## PCMP-H35 – Putative pentatricopeptide repeat-containing protein At5g09950, Arabidopsis thaliana

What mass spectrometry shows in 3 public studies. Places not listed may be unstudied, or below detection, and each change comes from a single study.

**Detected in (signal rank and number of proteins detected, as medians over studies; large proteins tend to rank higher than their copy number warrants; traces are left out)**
* leaf [#2300 of 4300 (1 study)]

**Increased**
* carbon starvation vs control with carbon, in Arabidopsis thaliana Col-0 plants: 11x (n=4)

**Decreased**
* carbon starvation vs control with carbon, in atg5 knockout, in Arabidopsis thaliana plants: 13x (n=4)

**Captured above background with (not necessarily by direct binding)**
* mtIF3-HA pull-down vs wild-type control pull-down, in anti-HA pull-downs from mitochondria purified from Arabidopsis thaliana: quantified only in mtIF3-HA (n=2)